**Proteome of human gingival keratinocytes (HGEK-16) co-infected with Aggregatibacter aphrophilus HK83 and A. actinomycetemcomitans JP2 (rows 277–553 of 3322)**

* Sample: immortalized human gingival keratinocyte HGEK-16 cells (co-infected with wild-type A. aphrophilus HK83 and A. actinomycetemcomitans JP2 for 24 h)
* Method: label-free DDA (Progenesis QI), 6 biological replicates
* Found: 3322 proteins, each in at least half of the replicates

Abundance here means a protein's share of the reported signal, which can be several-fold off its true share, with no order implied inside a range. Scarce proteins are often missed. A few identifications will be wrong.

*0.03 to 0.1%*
* ACAT2
* ACLY
* ACT75_01575 from Aggregatibacter actinomycetemcomitans
* ACTR1A
* ACTR2
* AGTRAP
* AKR1C2
* ALDH1A3
* ANXA3
* ANXA8
* APEX1
* ATL3
* ATP1B3
* ATP5F1D
* ATP5PF
* ATP5PO
* B2M
* B4DLN1 – cDNA FLJ60124, highly similar to Mitochondrial dicarboxylate carrier
* BCAP31
* BTF3
* CALML3
* CALU
* CAPNS1/CAPNS2
* CAPZB
* CAV1
* CCT5
* CCT7
* CD44
* CDC37
* CDC42
* CDH1
* CDKN2A
* CHMP4B/CHMP4C
* CKAP4
* CKMT1A
* CLTB
* CNDP2
* CNN2
* COMT
* COTL1
* COX5A
* CRKL
* CS
* CSE1L
* CTNNA1
* CTSB
* CTSD
* DBN1
* DDX39B
* DDX3X/DDX4
* DDX5
* DEK
* DHX9
* DSP
* DSTN
* DUT
* ECH1
* EFHD2/EFHD1
* EIF2S1
* EIF2S2
* EIF2S3
* EIF3B
* EIF3G
* EIF3J
* ELAVL1
* ELOC
* EPPK1
* ESD
* ETFA
* FDPS
* FKBP4
* FUBP1
* GLO1
* GLRX3
* GLUD1
* GNB1
* GNG12
* GOT2
* GPI
* GPNMB
* GSN
* GSTO1
* H2AZ2/H2AZ1
* H3-7
* HADHA
* HADHB
* HMGA1
* HMGB3
* HMOX2
* HNRNPA3
* HNRNPM
* HNRNPR
* HSPA4
* HSPH1
* HYOU1
* ILF2
* ILF3
* ITGB4
* JPT1
* JUP
* KARS1
* KHSRP
* KPNB1
* KRT8
* LAMB3
* LAMC2
* LGALS1
* LMAN1
* LMNB1
* LRRC59
* MACROH2A1
* MAP4
* MAPRE1
* MAT2A
* MATR3
* MDH1
* MTHFD1
* MVP
* MX1/CNTRL
* NAP1L4
* NDRG1
* NME1
* NONO
* NSFL1C
* NUDT5
* NUTF2
* OTUB1
* PAICS
* PCBP2
* PCMT1
* PDAP1
* PDCD5
* PDCD6
* PDIA4
* PFDN2
* PGD/PDE4DIP
* PGRMC1
* PHB
* PHB2
* PLIN3
* PPA1
* PPA2
* PPP2R1A
* PRDX3
* PRPF19
* PSMA1
* PSMB1
* PSMC1
* PSMC3
* PSMD4
* PSMD7
* PTBP1/PTBP2
* RAB10
* RAB1A
* RAB2A
* RAD23B
* RBBP4
* RBBP7
* RCN1
* RCN2
* RPL10A
* RPL13
* RPL13A
* RPL14
* RPL15
* RPL26
* RPL27
* RPL27A
* RPL35
* RPL36
* RPL38
* RPL5
* RPL8
* rplL from Aggregatibacter actinomycetemcomitans
* RPN1
* RPS10
* RPS11/VILL
* RPS13
* RPS15
* RPS21
* RPS24
* RPS26
* RPS27
* RPS3A
* RPS5
* RRBP1/RGS22
* SCD
* SCRN1
* SDCBP
* SEPTIN2
* SFPQ
* SKP1
* SLC25A3
* SLC25A6
* SMS
* SOD2
* SPTAN1
* SQSTM1
* SRSF2
* SRSF3
* SRSF7
* SSR1
* SSR4
* STOML2
* STRAP
* TALDO1
* TCP1
* TFG
* TPD52L2
* TPM4
* U2AF2
* UCHL3
* UQCRC1
* VAMP3/VAMP2
* VAPA
* VAPB
* VAT1
* VCL
* VIM/NEFM
* XRCC6
* YBX3

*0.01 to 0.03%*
* ABRACL
* AIMP1
* AK2
* CD9
* CLIC4
* COL17A1
* COX5B
* DBNL
* DDT
* DDX21
* DNAJB11
* EIF4G3
* EIF5B
* FH
* FKBP3
* HNRNPA0
* HSD17B10
* IFI16
* IFIT3
* KMT2C
* LAMTOR1
* MAPK1
* MARCKS
* MYO1B
* NASP
* NQO1
* PSMB4
* PSMC2
* PSMC6
* PTPN1
* RAC1
* RARS1
* RBM8A
* RPL10/RPL10L
* RPL21
* RPL24
* RPS15A
* RPS16
* S100A13
* SCARB2
* SERBP1
* SNRPD2
* SPTBN1/SPTB
* SQOR
* SRP9
* SSB
* STAT1
* TARS1
* TPM1
* TRIM29
* TXNDC12
* U2AF1
* UBE2I
* UCHL5
* UQCRB
* YARS1